Proteome of human iPSC-derived skeletal muscle cells in 2D culture from a control line (1 to 194 of 1164)

Human induced pluripotent stem cells from a cord blood-derived control line were differentiated into skeletal muscle cells in a flat (2D) culture. The transgene-free protocol uses a timed sequence of small molecules and growth factors, starting with WNT activation (CHIR-99021) and BMP inhibition (LDN-193189) and later adding IGF-1 and HGF, and yields spontaneously twitching myofibres. Whole-cell extracts were taken at day 35 of differentiation. The line served as the non-dystrophic reference in a study of Duchenne muscular dystrophy patient lines.

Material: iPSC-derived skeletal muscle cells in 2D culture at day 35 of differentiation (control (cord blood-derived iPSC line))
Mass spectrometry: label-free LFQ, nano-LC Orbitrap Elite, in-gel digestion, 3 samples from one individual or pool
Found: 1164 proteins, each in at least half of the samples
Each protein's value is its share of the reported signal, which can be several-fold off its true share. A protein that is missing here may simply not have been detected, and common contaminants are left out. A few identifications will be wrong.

Actin, cytoplasmic 1 (ACTB/ACTG1) [P60709]: 72000 ppm
Histone H2A type 2-A (H2AC18/H2AC11/H2AC14/…) [Q6FI13]: 48000 ppm
Actin, aortic smooth muscle (ACTA2/ACTG2) [P62736]: 47000 ppm
Histone H2B type 1-L (H2BC13/H2BC9/H2BC15/…) [Q99880]: 44000 ppm
Histone H4 (H4C1) [P62805]: 20000 ppm
Histone H3-7 (H3-7/H3C1/H3-3A/…) [Q5TEC6]: 19000 ppm
Tubulin alpha-1A chain (TUBA1A/TUBA3D/TUBA3C/…) [Q71U36]: 17000 ppm
Tubulin beta chain (TUBB) [P07437]: 14000 ppm
Serpin H1 (SERPINH1) [P50454]: 13000 ppm
Annexin A2 (ANXA2/ANXA2P2) [P07355]: 12000 ppm
T-complex protein 1 subunit gamma (CCT3) [P49368]: 12000 ppm
Elongation factor 1-alpha 1 (EEF1A1/EEF1A1P5) [P68104]: 11000 ppm
Glyceraldehyde-3-phosphate dehydrogenase (GAPDH) [P04406]: 10000 ppm
Collagen alpha-1(I) chain (COL1A1) [P02452]: 9600 ppm
Endoplasmin (HSP90B1) [P14625]: 8600 ppm
Vimentin (VIM) [P08670]: 8300 ppm
Nucleophosmin (NPM1) [P06748]: 7600 ppm
Heat shock cognate 71 kDa protein (HSPA8) [P11142]: 7100 ppm
Heat shock protein HSP 90-beta (HSP90AB1) [P08238]: 7100 ppm
Collagen alpha-2(I) chain (COL1A2) [P08123]: 6900 ppm
Galectin-1 (LGALS1) [P09382]: 6700 ppm
Protein disulfide-isomerase A3 (PDIA3) [P30101]: 5300 ppm
Polyubiquitin-C (UBC/UBB) [P0CG48]: 5300 ppm
Histone H2B type 1-B (H2BC3/H2BC21/H2BC17/…) [P33778]: 5200 ppm
14-3-3 protein epsilon (YWHAE) [P62258]: 5200 ppm
Endoplasmic reticulum chaperone BiP (HSPA5) [P11021]: 5100 ppm
Heterogeneous nuclear ribonucleoproteins A2/B1 (HNRNPA2B1) [P22626]: 4900 ppm
ATP synthase F(1) complex subunit beta, mitochondrial (ATP5F1B) [P06576]: 4700 ppm
Annexin A6 (ANXA6) [P08133]: 4500 ppm
Pyruvate kinase PKM (PKM) [P14618]: 4300 ppm
Fibronectin (FN1) [P02751]: 4300 ppm
Tenascin (TNC) [P24821]: 4100 ppm
Heterogeneous nuclear ribonucleoprotein A0 (HNRNPA0) [Q13151]: 4100 ppm
Alpha-enolase (ENO1) [P06733]: 3800 ppm
60 kDa heat shock protein, mitochondrial (HSPD1) [P10809]: 3800 ppm
Annexin A5 (ANXA5) [P08758]: 3700 ppm
ATP synthase F(1) complex subunit alpha, mitochondrial (ATP5F1A) [P25705]: 3700 ppm
Heterogeneous nuclear ribonucleoprotein A1 (HNRNPA1/HNRNPA1L2/HNRNPA1L3) [P09651]: 3500 ppm
Splicing factor, proline- and glutamine-rich (SFPQ) [P23246]: 3400 ppm
Peptidyl-prolyl cis-trans isomerase B (PPIB) [P23284]: 3400 ppm
Cellular retinoic acid-binding protein 1 (CRABP1) [P29762]: 3200 ppm
Profilin-1 (PFN1) [P07737]: 3200 ppm
Fructose-bisphosphate aldolase A (ALDOA) [P04075]: 3200 ppm
Collagen alpha-1(XII) chain (COL12A1) [Q99715]: 3200 ppm
Brain acid soluble protein 1 (BASP1) [P80723]: 3100 ppm
Myristoylated alanine-rich C-kinase substrate (MARCKS) [P29966]: 3000 ppm
Protein disulfide-isomerase (P4HB) [P07237]: 3000 ppm
Cofilin-1 (CFL1) [P23528]: 3000 ppm
Nucleolin (NCL) [P19338]: 2700 ppm
Non-selective voltage-gated ion channel VDAC1 (VDAC1) [P21796]: 2700 ppm
Protein disulfide-isomerase A6 (PDIA6) [Q15084]: 2700 ppm
Myosin-10 (MYH10) [P35580]: 2500 ppm
Heterogeneous nuclear ribonucleoprotein K (HNRNPK) [P61978]: 2500 ppm
Annexin A1 (ANXA1) [P04083]: 2400 ppm
Elongation factor 2 (EEF2) [P13639]: 2400 ppm
Small ribosomal subunit protein uS2 (RPSA/RPSA2) [P08865]: 2400 ppm
Heterogeneous nuclear ribonucleoprotein C (HNRNPC) [G3V4C1]: 2400 ppm
Heterogeneous nuclear ribonucleoprotein U (HNRNPU) [Q00839]: 2300 ppm
Malate dehydrogenase, mitochondrial (MDH2) [P40926]: 2300 ppm
Glutathione S-transferase P (GSTP1) [P09211]: 2300 ppm
Phosphoglycerate kinase 1 (PGK1) [P00558]: 2300 ppm
Heat shock protein beta-1 (HSPB1) [P04792]: 2300 ppm
Periostin (POSTN) [Q15063]: 2300 ppm
Neutral alpha-glucosidase AB (GANAB) [Q14697]: 2200 ppm
Heterogeneous nuclear ribonucleoprotein H (HNRNPH1) [P31943]: 2100 ppm
Decorin (DCN) [P07585]: 2100 ppm
Heterogeneous nuclear ribonucleoprotein A3 (HNRNPA3) [P51991]: 2100 ppm
Collagen alpha-3(VI) chain (COL6A3) [P12111]: 2100 ppm
Complex I assembly factor ACAD9, mitochondrial (ACAD9) [Q9H845]: 2100 ppm, found in 2 of 3
Heat shock protein HSP 90-alpha (HSP90AA1) [P07900]: 2100 ppm
Cytoskeleton-associated protein 4 (CKAP4) [Q07065]: 2000 ppm
Collagen alpha-1(VI) chain (COL6A1) [P12109]: 2000 ppm
Prohibitin-2 (PHB2) [Q99623]: 2000 ppm
Peroxiredoxin-1 (PRDX1) [Q06830]: 2000 ppm
Tubulin beta-2A chain (TUBB2A) [Q13885]: 2000 ppm
Collagen alpha-2(VI) chain (COL6A2) [P12110]: 2000 ppm
Reticulon-4 (RTN4) [Q9NQC3]: 2000 ppm
Tropomyosin alpha-1 chain (TPM1) [P09493]: 2000 ppm
Glucosidase 2 subunit beta (PRKCSH) [P14314]: 2000 ppm
Small ribosomal subunit protein uS10 (RPS20) [P60866]: 2000 ppm
Transforming growth factor-beta-induced protein ig-h3 (TGFBI) [Q15582]: 1900 ppm
Tubulin beta-4B chain (TUBB4B) [P68371]: 1900 ppm
Protein disulfide-isomerase A4 (PDIA4) [P13667]: 1900 ppm
Calreticulin (CALR) [P27797]: 1900 ppm
Heterogeneous nuclear ribonucleoprotein H3 (HNRNPH3) [P31942]: 1900 ppm
14-3-3 protein zeta/delta (YWHAZ) [P63104]: 1900 ppm
Myosin-9 (MYH9) [P35579]: 1800 ppm
Biglycan (BGN) [P21810]: 1800 ppm
Peptidyl-prolyl cis-trans isomerase A (PPIA) [P62937]: 1800 ppm
Calnexin (CANX) [P27824]: 1800 ppm
Neurofilament medium polypeptide (NEFM) [P07197]: 1800 ppm
Elongation factor 1-delta (EEF1D) [P29692]: 1700 ppm
Lamin-B1 (LMNB1) [P20700]: 1700 ppm
Prohibitin 1 (PHB1) [P35232]: 1700 ppm
Drebrin (DBN1) [Q16643]: 1700 ppm
Collagen alpha-1(XIV) chain (COL14A1) [Q05707]: 1700 ppm
Myosin light chain 6B (MYL6B) [P14649]: 1700 ppm, found in 2 of 3
Small ribosomal subunit protein uS3 (RPS3) [P23396]: 1700 ppm
Heterogeneous nuclear ribonucleoprotein L (HNRNPL) [P14866]: 1700 ppm
Heterogeneous nuclear ribonucleoprotein D0 (HNRNPD) [Q14103]: 1600 ppm
Large ribosomal subunit protein uL11 (RPL12) [P30050]: 1600 ppm
Clusterin (CLU) [P10909]: 1600 ppm
Peroxiredoxin-2 (PRDX2) [P32119]: 1600 ppm
Serine/arginine-rich splicing factor 1 (SRSF1) [Q07955]: 1600 ppm
EMILIN-1 (EMILIN1) [Q9Y6C2]: 1500 ppm
Core histone macro-H2A.2 (MACROH2A2) [Q9P0M6]: 1500 ppm
Structural maintenance of chromosomes protein 3 (SMC3) [Q9UQE7]: 1500 ppm
L-lactate dehydrogenase B chain (LDHB) [P07195]: 1500 ppm
Alpha-actinin-4 (ACTN4) [O43707]: 1500 ppm
Heterogeneous nuclear ribonucleoprotein M (HNRNPM) [P52272]: 1500 ppm
Tubulin beta-3 chain (TUBB3) [Q13509]: 1500 ppm
Filamin-A (FLNA) [P21333]: 1500 ppm
Small ribosomal subunit protein RACK1 (RACK1) [P63244]: 1500 ppm
Non-POU domain-containing octamer-binding protein (NONO) [Q15233]: 1400 ppm
Prelamin-A/C (LMNA) [P02545]: 1400 ppm
Small ribosomal subunit protein eS12 (RPS12) [P25398]: 1400 ppm
Myosin-3 (MYH3) [P11055]: 1400 ppm
L-lactate dehydrogenase A chain (LDHA) [P00338]: 1400 ppm
Serine/arginine-rich splicing factor 7 (SRSF7) [Q16629]: 1400 ppm
10 kDa heat shock protein, mitochondrial (HSPE1) [P61604]: 1400 ppm
Small ribosomal subunit protein uS5 (RPS2) [P15880]: 1400 ppm
X-ray repair cross-complementing protein 5 (XRCC5) [P13010]: 1400 ppm
Solute carrier family 25 member 3 (SLC25A3) [Q00325]: 1400 ppm
Basigin (BSG) [P35613]: 1300 ppm
Interleukin enhancer-binding factor 2 (ILF2) [Q12905]: 1300 ppm
Heat shock 70 kDa protein 1A (HSPA1A/HSPA1B) [P0DMV8]: 1300 ppm
Myosin light polypeptide 6 (MYL6) [P60660]: 1300 ppm
ADP/ATP translocase 1 (SLC25A4) [P12235]: 1300 ppm
Histone H1.4 (H1-4/H1-2/H1-3) [P10412]: 1300 ppm
GTP-binding nuclear protein Ran (RAN) [P62826]: 1300 ppm
Lamin-B2 (LMNB2) [Q03252]: 1300 ppm
X-ray repair cross-complementing protein 6 (XRCC6) [P12956]: 1300 ppm
Non-selective voltage-gated ion channel VDAC2 (VDAC2) [P45880]: 1200 ppm
Fascin (FSCN1) [Q16658]: 1200 ppm
Cytochrome b-c1 complex subunit 1, mitochondrial (UQCRC1) [P31930]: 1200 ppm
Clathrin heavy chain 1 (CLTC) [Q00610]: 1200 ppm
Serine/arginine-rich splicing factor 2 (SRSF2) [Q01130]: 1200 ppm
Transmembrane emp24 domain-containing protein 10 (TMED10) [P49755]: 1200 ppm
Eukaryotic initiation factor 4A-I (EIF4A1) [P60842]: 1200 ppm
Neural cell adhesion molecule 1 (NCAM1) [P13591]: 1200 ppm
Ras-related protein Rab-1B (RAB1B) [Q9H0U4]: 1100 ppm
Histone H2A.V (H2AZ2/H2AZ1) [Q71UI9]: 1100 ppm, found in 2 of 3
Hypoxia up-regulated protein 1 (HYOU1) [Q9Y4L1]: 1100 ppm
Prolyl 4-hydroxylase subunit alpha-1 (P4HA1) [P13674]: 1100 ppm
Calumenin (CALU) [O43852]: 1100 ppm
Probable ATP-dependent RNA helicase DDX17 (DDX17) [Q92841]: 1100 ppm
Small ribosomal subunit protein eS25 (RPS25) [P62851]: 1100 ppm
Small ribosomal subunit protein eS7 (RPS7) [P62081]: 1100 ppm
Lumican (LUM) [P51884]: 1100 ppm
T-complex protein 1 subunit beta (CCT2) [P78371]: 1100 ppm
Nucleoside diphosphate kinase B (NME2) [P22392]: 1100 ppm
Interleukin enhancer-binding factor 3 (ILF3) [Q12906]: 1100 ppm
Procollagen-lysine,2-oxoglutarate 5-dioxygenase 1 (PLOD1) [Q02809]: 1100 ppm
Phosphoglycerate mutase 1 (PGAM1/PGAM2/PGAM4) [P18669]: 1100 ppm
Y-box-binding protein 1 (YBX1) [P67809]: 1100 ppm
Transgelin (TAGLN) [Q01995]: 1100 ppm
Transitional endoplasmic reticulum ATPase (VCP) [P55072]: 1000 ppm
Complement component 1 Q subcomponent-binding protein, mitochondrial (C1QBP) [Q07021]: 1000 ppm
Dihydropyrimidinase-related protein 3 (DPYSL3) [Q14195]: 1000 ppm
Heterogeneous nuclear ribonucleoprotein D-like (HNRNPDL) [O14979]: 1000 ppm
Triosephosphate isomerase (TPI1) [P60174]: 1000 ppm
14-3-3 protein theta (YWHAQ) [P27348]: 1000 ppm
Large ribosomal subunit protein uL18 (RPL5) [P46777]: 1000 ppm
Heterogeneous nuclear ribonucleoprotein R (HNRNPR) [O43390]: 1000 ppm
Small ribosomal subunit protein uS8 (RPS15A) [P62244]: 1000 ppm
Large ribosomal subunit protein uL3 (RPL3) [P39023]: 1000 ppm
Cytochrome c oxidase subunit 5B, mitochondrial (COX5B) [P10606]: 1000 ppm
Ubiquitin carboxyl-terminal hydrolase isozyme L1 (UCHL1) [P09936]: 1000 ppm
Protein S100-A10 (S100A10) [P60903]: 990 ppm
Spliceosome RNA helicase DDX39B (DDX39B) [Q13838]: 990 ppm
Large ribosomal subunit protein uL6 (RPL9) [P32969]: 990 ppm
Dihydropyrimidinase-related protein 2 (DPYSL2) [Q16555]: 970 ppm
Large ribosomal subunit protein eL27 (RPL27) [P61353]: 970 ppm
Small ribosomal subunit protein uS9 (RPS16) [P62249]: 960 ppm
Dolichyl-diphosphooligosaccharide--protein glycosyltransferase 48 kDa subunit (DDOST) [P39656]: 960 ppm
Desmin (DES) [P17661]: 960 ppm
Peroxiredoxin-6 (PRDX6) [P30041]: 950 ppm
Guanine nucleotide-binding protein G(I)/G(S)/G(T) subunit beta-1 (GNB1/GNB2) [P62873]: 950 ppm
Serine protease HTRA1 (HTRA1) [Q92743]: 950 ppm
Elongation factor 1-gamma (EEF1G) [P26641]: 940 ppm
Thioredoxin domain-containing protein 5 (TXNDC5) [Q8NBS9]: 940 ppm
14-3-3 protein gamma (YWHAG) [P61981]: 940 ppm
Basement membrane-specific heparan sulfate proteoglycan core protein (HSPG2) [P98160]: 930 ppm
Large ribosomal subunit protein uL10 (RPLP0/RPLP0P6) [P05388]: 930 ppm
Guanine nucleotide-binding protein G(i) subunit alpha-2 (GNAI2) [P04899]: 920 ppm
Transformer-2 protein homolog beta (TRA2B) [P62995]: 920 ppm
Erlin-2 (ERLIN2) [O94905]: 910 ppm
Myosin regulatory light chain 12B (MYL12B/MYL12A) [O14950]: 910 ppm
Large ribosomal subunit protein uL2 (RPL8) [P62917]: 900 ppm
Alpha-internexin (INA) [Q16352]: 890 ppm
Ras-related protein Rap-1b (RAP1B/RAP1BL) [P61224]: 890 ppm
Importin subunit beta-1 (KPNB1) [Q14974]: 880 ppm
Serine/arginine-rich splicing factor 6 (SRSF6) [Q13247]: 880 ppm
ATP synthase F(1) complex subunit gamma, mitochondrial (ATP5F1C) [P36542]: 870 ppm

Besides cytoskeletal, histone and chaperone proteins, the most abundant proteins include collagens I and XII, fibronectin, tenascin, Serpin H1 and smooth-muscle actin. These point to a substantial fibroblast-like or mesenchymal share alongside the myogenic cells, which is typical of directed 2D muscle differentiations. The three replicates are repeat cultures of one control line from a single donor, so they do not capture variation between individuals.